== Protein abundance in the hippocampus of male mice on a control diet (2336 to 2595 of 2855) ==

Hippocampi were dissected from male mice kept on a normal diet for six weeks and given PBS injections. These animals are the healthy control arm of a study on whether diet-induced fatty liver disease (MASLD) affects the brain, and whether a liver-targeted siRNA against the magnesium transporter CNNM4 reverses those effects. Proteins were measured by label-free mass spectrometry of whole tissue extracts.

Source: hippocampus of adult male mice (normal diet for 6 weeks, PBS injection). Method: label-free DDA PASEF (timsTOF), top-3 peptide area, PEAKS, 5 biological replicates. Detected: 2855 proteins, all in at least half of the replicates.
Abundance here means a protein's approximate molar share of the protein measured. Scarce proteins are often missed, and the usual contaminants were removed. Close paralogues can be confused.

2336. Cdk14 (Cyclin-dependent kinase 14) — 25 ppm
2337. Scarb2 (Lysosome membrane protein 2) — 25 ppm
2338. Them6 (Protein THEM6) — 24 ppm
2339. Gfod1 (Glucose-fructose oxidoreductase domain-containing protein 1) — 24 ppm
2340. Pnpla8 (Calcium-independent phospholipase A2-gamma) — 24 ppm
2341. Rmc1 (Regulator of MON1-CCZ1 complex) — 24 ppm
2342. Akap10 (A-kinase anchor protein 10, mitochondrial) — 24 ppm
2343. Tm9sf3 (Transmembrane 9 superfamily member 3) — 24 ppm
2344. Wipi2 (WD repeat domain phosphoinositide-interacting protein 2) — 24 ppm
2345. Ecpas (Proteasome adapter and scaffold protein ECM29) — 24 ppm
2346. Lnpep (Leucyl-cystinyl aminopeptidase) — 24 ppm
2347. Fsd1l (FSD1-like protein) — 24 ppm
2348. Fmnl1 (Formin-like protein 1) — 24 ppm
2349. Naa15 (N-alpha-acetyltransferase 15, NatA auxiliary subunit) — 24 ppm
2350. Svop (Synaptic vesicle 2-related protein) — 24 ppm
2351. Htra2 (Serine protease HTRA2, mitochondrial) — 24 ppm
2352. Gmds (GDP-mannose 4,6 dehydratase) — 24 ppm
2353. Pmpcb (Mitochondrial-processing peptidase subunit beta) — 24 ppm
2354. Rmdn1 (Regulator of microtubule dynamics protein 1) — 24 ppm
2355. Dguok (Deoxyguanosine kinase, mitochondrial) — 24 ppm
2356. Mapk8 (Mitogen-activated protein kinase 8) — 24 ppm
2357. Rab23 (Ras-related protein Rab-23) — 24 ppm
2358. Wdr54 (WD repeat-containing protein 54) — 24 ppm
2359. Cadps2 (Calcium-dependent secretion activator 2) — 24 ppm
2360. Fmr1 (Fragile X messenger ribonucleoprotein 1) — 24 ppm
2361. Seh1l (Nucleoporin SEH1) — 24 ppm
2362. Cbarp (Voltage-dependent calcium channel beta subunit-associated regulatory protein) — 24 ppm
2363. Zzef1 (Zinc finger ZZ-type and EF-hand domain-containing protein 1) — 24 ppm
2364. Fhl1 (Four and a half LIM domains protein 1) — 24 ppm
2365. Atxn2l (Ataxin-2-like protein) — 24 ppm
2366. Sec23ip (SEC23-interacting protein) — 23 ppm
2367. Ptk2 (Focal adhesion kinase 1) — 23 ppm
2368. Faf2 (FAS-associated factor 2) — 23 ppm
2369. Bcap31 (B-cell receptor-associated protein 31) — 23 ppm
2370. Rab2b (Ras-related protein Rab-2B) — 23 ppm
2371. Srm (Spermidine synthase) — 23 ppm
2372. Phaf1 (Phagosome assembly factor 1) — 23 ppm
2373. Sub1 (Activated RNA polymerase II transcriptional coactivator p15) — 23 ppm
2374. Dpp9 (Dipeptidyl peptidase 9) — 23 ppm
2375. Chd4 (Chromodomain-helicase-DNA-binding protein 4) — 23 ppm
2376. Calb1 (Calbindin) — 23 ppm
2377. Brinp1 (BMP/retinoic acid-inducible neural-specific protein 1) — 23 ppm
2378. Elp1 (Elongator complex protein 1) — 23 ppm
2379. Cacng3 (Voltage-dependent calcium channel gamma-3 subunit) — 23 ppm
2380. Ptrh2 (Peptidyl-tRNA hydrolase 2, mitochondrial) — 23 ppm
2381. Tars3 (Threonine--tRNA ligase 2, cytoplasmic) — 23 ppm
2382. Golga7 (Golgin subfamily A member 7) — 23 ppm
2383. Mtmr2 (Phosphatidylinositol-3,5-bisphosphate 3-phosphatase MTMR2) — 23 ppm
2384. Nell2 (Protein kinase C-binding protein NELL2) — 23 ppm
2385. Mrrf (Ribosome-recycling factor, mitochondrial) — 22 ppm
2386. Copz1 (Coatomer subunit zeta-1) — 22 ppm
2387. Fam163b (Protein FAM163B) — 22 ppm
2388. Map7d2 (MAP7 domain-containing protein 2) — 22 ppm
2389. Eri3 (ERI1 exoribonuclease 3) — 22 ppm
2390. Vamp7 (Vesicle-associated membrane protein 7) — 22 ppm
2391. Ccdc47 (PAT complex subunit CCDC47) — 22 ppm
2392. Plxnb2 (Plexin-B2) — 22 ppm
2393. Sema7a (Semaphorin-7A) — 22 ppm
2394. Ylpm1 (YLP motif-containing protein 1) — 22 ppm
2395. Chn1 (N-chimaerin) — 22 ppm
2396. Vac14 (Protein VAC14 homolog) — 22 ppm
2397. Fry (Protein furry homolog) — 22 ppm
2398. Crtac1 (Cartilage acidic protein 1) — 22 ppm
2399. Nisch (Nischarin) — 22 ppm
2400. Ddi2 (Protein DDI1 homolog 2) — 21 ppm
2401. Prex1 (Phosphatidylinositol 3,4,5-trisphosphate-dependent Rac exchanger 1 protein) — 21 ppm
2402. Sec62 (Translocation protein SEC62) — 21 ppm
2403. Btbd8 (BTB/POZ domain-containing protein 8) — 21 ppm
2404. Prrt3 (Proline-rich transmembrane protein 3) — 21 ppm
2405. Jagn1 (Protein jagunal homolog 1) — 21 ppm
2406. Eif4b (Eukaryotic translation initiation factor 4B) — 21 ppm
2407. Rabggtb (Geranylgeranyl transferase type-2 subunit beta) — 21 ppm
2408. Actbl2 (Beta-actin-like protein 2) — 21 ppm
2409. Pmpca (Mitochondrial-processing peptidase subunit alpha) — 21 ppm
2410. Rras2 (Ras-related protein R-Ras2) — 21 ppm
2411. Rundc3a (RUN domain-containing protein 3A) — 21 ppm
2412. Glyr1 (Cytokine-like nuclear factor N-PAC) — 21 ppm
2413. Tinagl1 (Tubulointerstitial nephritis antigen-like) — 21 ppm
2414. Fbll1 (RNA 2'-O-methyltransferase FBLL1) — 21 ppm
2415. Ralb (Ras-related protein Ral-B) — 21 ppm
2416. Gcat (2-amino-3-ketobutyrate coenzyme A ligase, mitochondrial) — 21 ppm
2417. Hectd1 (E3 ubiquitin-protein ligase HECTD1) — 21 ppm
2418. Ipo9 (Importin-9) — 21 ppm
2419. Gmpr2 (GMP reductase 2) — 21 ppm
2420. Gclm (Glutamate--cysteine ligase regulatory subunit) — 21 ppm
2421. Ptp4a1 (Protein tyrosine phosphatase type IVA 1) — 21 ppm
2422. Trappc10 (Trafficking protein particle complex subunit 10) — 21 ppm
2423. Jup (Junction plakoglobin) — 20 ppm
2424. Acin1 (Apoptotic chromatin condensation inducer in the nucleus) — 20 ppm
2425. Smarca2 (SWI/SNF-related matrix-associated actin-dependent regulator of chromatin subfamily A member 2) — 20 ppm
2426. Cst3 (Cystatin-C) — 20 ppm
2427. Mprip (Myosin phosphatase Rho-interacting protein) — 20 ppm
2428. Acp6 (Lysophosphatidic acid phosphatase type 6) — 20 ppm
2429. Cacybp (Calcyclin-binding protein) — 20 ppm
2430. Tpm2 (Tropomyosin beta chain) — 20 ppm
2431. Plcg1 (1-phosphatidylinositol 4,5-bisphosphate phosphodiesterase gamma-1) — 20 ppm
2432. Rbmxl1 (RNA binding motif protein, X-linked-like-1) — 20 ppm
2433. Srpk2 (SRSF protein kinase 2) — 20 ppm
2434. Lin7c (Protein lin-7 homolog C) — 20 ppm
2435. Poldip2 (Polymerase delta-interacting protein 2) — 20 ppm
2436. Magi2 (Membrane-associated guanylate kinase, WW and PDZ domain-containing protein 2) — 20 ppm
2437. Daam1 (Disheveled-associated activator of morphogenesis 1) — 20 ppm
2438. Thrap3 (Thyroid hormone receptor-associated protein 3) — 20 ppm
2439. Mboat7 (Membrane-bound acylglycerophosphatidylinositol O-acyltransferase MBOAT7) — 20 ppm
2440. Sh2d5 (SH2 domain-containing protein 5) — 20 ppm
2441. Prkag2 (5'-AMP-activated protein kinase subunit gamma-2) — 20 ppm
2442. Snx30 (Sorting nexin-30) — 20 ppm
2443. Gpt2 (Alanine aminotransferase 2) — 20 ppm
2444. Sv2c (Synaptic vesicle glycoprotein 2C) — 20 ppm
2445. Cul4b (Cullin-4B) — 20 ppm
2446. Gfm1 (Elongation factor G, mitochondrial) — 20 ppm
2447. Tex2 (Testis-expressed protein 2) — 20 ppm
2448. Exoc3 (Exocyst complex component 3) — 19 ppm
2449. Macroh2a2 (Core histone macro-H2A.2) — 19 ppm
2450. Adck1 (AarF domain-containing protein kinase 1) — 19 ppm
2451. Tbk1 (Serine/threonine-protein kinase TBK1) — 19 ppm
2452. Kcnab1 (Voltage-gated potassium channel subunit beta-1) — 19 ppm
2453. Ptcd3 (Small ribosomal subunit protein mS39) — 19 ppm
2454. Vps13a (Intermembrane lipid transfer protein VPS13A) — 19 ppm
2455. Tubgcp3 (Gamma-tubulin complex component 3) — 19 ppm
2456. Rer1 (Protein RER1) — 19 ppm
2457. Rbbp4 (Histone-binding protein RBBP4) — 19 ppm
2458. Tsfm (Elongation factor Ts, mitochondrial) — 19 ppm
2459. Nucks1 (Nuclear ubiquitous casein and cyclin-dependent kinase substrate 1) — 19 ppm
2460. Ufc1 (Ubiquitin-fold modifier-conjugating enzyme 1) — 19 ppm
2461. Nav1 (Neuron navigator 1) — 19 ppm
2462. Ttyh3 (Protein tweety homolog 3) — 19 ppm
2463. Ripor1 (Rho family-interacting cell polarization regulator 1) — 19 ppm
2464. Atpaf1 (ATP synthase mitochondrial F1 complex assembly factor 1) — 19 ppm
2465. Tmed9 (Transmembrane emp24 domain-containing protein 9) — 19 ppm
2466. Arl15 (ADP-ribosylation factor-like protein 15) — 19 ppm
2467. Retreg2 (Reticulophagy regulator 2) — 18 ppm
2468. Tjp1 (Tight junction protein 1) — 18 ppm
2469. Mast3 (Microtubule-associated serine/threonine-protein kinase 3) — 18 ppm
2470. Flnb (Filamin-B) — 18 ppm
2471. Tmem43 (Transmembrane protein 43) — 18 ppm
2472. Snx25 (Sorting nexin-25) — 18 ppm
2473. Washc2 (WASH complex subunit 2) — 18 ppm
2474. Nt5c (5'(3')-deoxyribonucleotidase, cytosolic type) — 18 ppm
2475. Xpo5 (Exportin-5) — 18 ppm
2476. Slc30a1 (Proton-coupled zinc antiporter SLC30A1) — 18 ppm
2477. P2ry12 (P2Y purinoceptor 12) — 18 ppm
2478. F8a1 (40-kDa huntingtin-associated protein) — 18 ppm
2479. Scn1a (Sodium channel protein type 1 subunit alpha) — 18 ppm
2480. Qars1 (Glutamine--tRNA ligase) — 18 ppm
2481. Akap7 (A-kinase anchor protein 7 isoform gamma) — 18 ppm
2482. Aldh3b1 (Aldehyde dehydrogenase family 3 member B1) — 18 ppm
2483. Nmt2 (Glycylpeptide N-tetradecanoyltransferase 2) — 18 ppm
2484. Snrpc (U1 small nuclear ribonucleoprotein C) — 18 ppm
2485. Gnal (Guanine nucleotide-binding protein G(olf) subunit alpha) — 18 ppm
2486. Vcam1 (Vascular cell adhesion protein 1) — 18 ppm
2487. Ubtf (Nucleolar transcription factor 1) — 18 ppm
2488. Ythdf3 (YTH domain-containing family protein 3) — 18 ppm
2489. Erc1 (ELKS/Rab6-interacting/CAST family member 1) — 17 ppm
2490. Gnb4 (Guanine nucleotide-binding protein subunit beta-4) — 17 ppm
2491. Tubg1 (Tubulin gamma-1 chain) — 17 ppm
2492. Mycbp2 (E3 ubiquitin-protein ligase MYCBP2) — 17 ppm
2493. Dlgap4 (Disks large-associated protein 4) — 17 ppm
2494. Lrrc8c (Volume-regulated anion channel subunit LRRC8C) — 17 ppm
2495. Cpne3 (Copine-3) — 17 ppm
2496. Tsc2 (Tuberin) — 17 ppm
2497. Hsd11b1 (11-beta-hydroxysteroid dehydrogenase 1) — 17 ppm
2498. Ranbp2 (E3 SUMO-protein ligase RanBP2) — 17 ppm
2499. Prrc1 (Protein PRRC1) — 17 ppm
2500. Tbcb (Tubulin-folding cofactor B) — 17 ppm
2501. Napepld (N-acyl-phosphatidylethanolamine-hydrolyzing phospholipase D) — 17 ppm
2502. Brcc3 (Lys-63-specific deubiquitinase BRCC36) — 17 ppm
2503. Nt5m (5'(3')-deoxyribonucleotidase, mitochondrial) — 17 ppm
2504. Gid8 (Glucose-induced degradation protein 8 homolog) — 17 ppm
2505. Znf512 (Zinc finger protein 512) — 17 ppm
2506. Abhd16a (Phosphatidylserine lipase ABHD16A) — 17 ppm
2507. Gabarapl2 (Gamma-aminobutyric acid receptor-associated protein-like 2) — 17 ppm
2508. Galnt16 (Polypeptide N-acetylgalactosaminyltransferase 16) — 17 ppm
2509. Rnf214 (RING finger protein 214) — 17 ppm
2510. Rab24 (Ras-related protein Rab-24) — 17 ppm
2511. Mtmr12 (Myotubularin-related protein 12) — 17 ppm
2512. Ighm (Immunoglobulin heavy constant mu) — 17 ppm
2513. Homer2 (Homer protein homolog 2) — 17 ppm
2514. Arfgef3 (Brefeldin A-inhibited guanine nucleotide-exchange protein 3) — 17 ppm
2515. Fam114a2 (Protein FAM114A2) — 16 ppm
2516. Ttbk1 (Tau-tubulin kinase 1) — 16 ppm
2517. Gga1 (ADP-ribosylation factor-binding protein GGA1) — 16 ppm
2518. Fam171a2 (Protein FAM171A2) — 16 ppm
2519. Rcc2 (Protein RCC2) — 16 ppm
2520. Arih1 (E3 ubiquitin-protein ligase ARIH1) — 16 ppm
2521. Mat2b (Methionine adenosyltransferase 2 subunit beta) — 16 ppm
2522. Dhrs7b (Dehydrogenase/reductase SDR family member 7B) — 16 ppm
2523. Pex14 (Peroxisomal membrane protein PEX14) — 16 ppm
2524. Usp4 (Ubiquitin carboxyl-terminal hydrolase 4) — 16 ppm
2525. Brox (BRO1 domain-containing protein BROX) — 16 ppm
2526. Ero1a (ERO1-like protein alpha) — 16 ppm
2527. Adcy1 (Adenylate cyclase type 1) — 16 ppm
2528. Rps15 (Small ribosomal subunit protein uS19) — 16 ppm
2529. Sf3a1 (Splicing factor 3A subunit 1) — 16 ppm
2530. Reps1 (RalBP1-associated Eps domain-containing protein 1) — 16 ppm
2531. Aldh1a2 (Retinal dehydrogenase 2) — 16 ppm
2532. Uchl5 (Ubiquitin carboxyl-terminal hydrolase isozyme L5) — 16 ppm
2533. Cacnb2 (Voltage-dependent L-type calcium channel subunit beta-2) — 16 ppm
2534. U2af1 (Splicing factor U2AF 35 kDa subunit) — 16 ppm
2535. Ipo4 (Importin-4) — 16 ppm
2536. Cnpy3 (Protein canopy homolog 3) — 15 ppm
2537. Eml2 (Echinoderm microtubule-associated protein-like 2) — 15 ppm
2538. Mark1 (Serine/threonine-protein kinase MARK1) — 15 ppm
2539. Xrn2 (5'-3' exoribonuclease 2) — 15 ppm
2540. Trim32 (E3 ubiquitin-protein ligase TRIM32) — 15 ppm
2541. Fth1 (Ferritin heavy chain) — 15 ppm
2542. Spg7 (Mitochondrial inner membrane m-AAA protease component paraplegin) — 15 ppm
2543. Cnot1 (CCR4-NOT transcription complex subunit 1) — 15 ppm
2544. Epb41 (Protein 4.1) — 15 ppm
2545. Gprc5b (G-protein coupled receptor family C group 5 member B) — 15 ppm
2546. Camsap3 (Calmodulin-regulated spectrin-associated protein 3) — 15 ppm
2547. Kif1b (Kinesin-like protein KIF1B) — 15 ppm
2548. Mlc1 (Membrane protein MLC1) — 15 ppm
2549. Edc4 (Enhancer of mRNA-decapping protein 4) — 15 ppm
2550. Fxr2 (RNA-binding protein FXR2) — 15 ppm
2551. Ctps1 (CTP synthase 1) — 15 ppm
2552. Calcoco1 (Calcium-binding and coiled-coil domain-containing protein 1) — 15 ppm
2553. Cpeb3 (Cytoplasmic polyadenylation element-binding protein 3) — 15 ppm
2554. Chkb (Choline/ethanolamine kinase) — 15 ppm
2555. Dsp (Desmoplakin) — 15 ppm
2556. Coro2a (Coronin-2A) — 15 ppm
2557. Trappc1 (Trafficking protein particle complex subunit 1) — 15 ppm
2558. Pnpt1 (Polyribonucleotide nucleotidyltransferase 1, mitochondrial) — 15 ppm
2559. Cyth1 (Cytohesin-1) — 15 ppm
2560. Mrps7 (Small ribosomal subunit protein uS7m) — 15 ppm
2561. Sf1 (Splicing factor 1) — 15 ppm
2562. Itfg1 (T-cell immunomodulatory protein) — 15 ppm
2563. Babam2 (BRISC and BRCA1-A complex member 2) — 15 ppm
2564. Cad (Multifunctional protein CAD) — 15 ppm
2565. Kcna1 (Potassium voltage-gated channel subfamily A member 1) — 15 ppm
2566. Tmem63b (Mechanosensitive cation channel TMEM63B) — 15 ppm
2567. Lama3 (Laminin subunit alpha-3) — 15 ppm
2568. Bzw1 (eIF5-mimic protein 2) — 15 ppm
2569. Cacna1b (Voltage-dependent N-type calcium channel subunit alpha-1B) — 15 ppm
2570. Atg2b (Autophagy-related protein 2 homolog B) — 15 ppm
2571. Fam210a (Protein FAM210A) — 14 ppm
2572. Clvs2 (Clavesin-2) — 14 ppm
2573. Uqcc2 (Ubiquinol-cytochrome c reductase complex assembly factor 2) — 14 ppm
2574. Thoc2 (THO complex subunit 2) — 14 ppm
2575. Agap1 (Arf-GAP with GTPase, ANK repeat and PH domain-containing protein 1) — 14 ppm
2576. Nrxn2 (Neurexin-2) — 14 ppm
2577. Kcnd3 (A-type voltage-gated potassium channel KCND3) — 14 ppm
2578. Atg16l1 (Autophagy-related protein 16-1) — 14 ppm
2579. Lman2l (VIP36-like protein) — 14 ppm
2580. Cdk16 (Cyclin-dependent kinase 16) — 14 ppm
2581. Hip1 (Huntingtin-interacting protein 1) — 14 ppm
2582. Slc4a3 (Anion exchange protein 3) — 14 ppm
2583. Acads (Short-chain specific acyl-CoA dehydrogenase, mitochondrial) — 14 ppm
2584. Rps6ka5 (Ribosomal protein S6 kinase alpha-5) — 14 ppm
2585. Plpp6 (Polyisoprenoid diphosphate/phosphate phosphohydrolase PLPP6) — 14 ppm
2586. Acot2 (Acyl-coenzyme A thioesterase 2, mitochondrial) — 14 ppm
2587. Vps11 (Vacuolar protein sorting-associated protein 11 homolog) — 14 ppm
2588. Ssbp1 (Single-stranded DNA-binding protein, mitochondrial) — 14 ppm
2589. Pde4a (3',5'-cyclic-AMP phosphodiesterase 4A) — 14 ppm
2590. Sorl1 (Sortilin-related receptor) — 14 ppm
2591. Gfus (GDP-L-fucose synthase) — 14 ppm
2592. Psmb7 (Proteasome subunit beta type-7) — 14 ppm
2593. Rps27l (Small ribosomal subunit protein eS27-like) — 14 ppm
2594. Appl2 (DCC-interacting protein 13-beta) — 14 ppm
2595. Vwa8 (von Willebrand factor A domain-containing protein 8) — 14 ppm